Title: NDUFA9 Uncharacterized protein, Canis lupus

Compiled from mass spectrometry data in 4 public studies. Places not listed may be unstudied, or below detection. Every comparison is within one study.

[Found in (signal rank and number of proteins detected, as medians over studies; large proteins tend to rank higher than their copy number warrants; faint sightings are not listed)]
mammary tumor; #560 of 2000 (1 study)
endothelial colony-forming cells; #2200 of 7200 (1 study)

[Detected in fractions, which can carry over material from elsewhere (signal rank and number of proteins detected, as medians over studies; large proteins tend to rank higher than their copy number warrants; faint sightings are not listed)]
cecum, mucus; #510 of 2700 (1 study)
distal colon, mucus; #610 of 3600 (1 study)
jejunum, mucus; #650 of 3500 (1 study)
duodenum, mucus; #660 of 3300 (1 study)
proximal colon, mucus; #720 of 3200 (1 study)
ileum, mucus; #770 of 3100 (1 study)

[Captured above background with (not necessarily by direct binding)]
anti-GFP pull-downs from MDCK-C7 cells expressing tagged human claudins or GFP; claudin 10b pull-down vs GFP alone: 9.2-fold (n=4)
anti-GFP pull-downs from MDCK-C7 cells expressing tagged human claudins or GFP; claudin 12 pull-down vs GFP alone: 3.2-fold (n=4)
anti-GFP pull-downs from MDCK-C7 cells expressing tagged human claudins or GFP; claudin 14 pull-down vs GFP alone: 4.1-fold (n=4)
anti-GFP pull-downs from MDCK-C7 cells expressing tagged human claudins or GFP; claudin 15 pull-down vs GFP alone: 5.1-fold (n=4); this study has 4 more such comparisons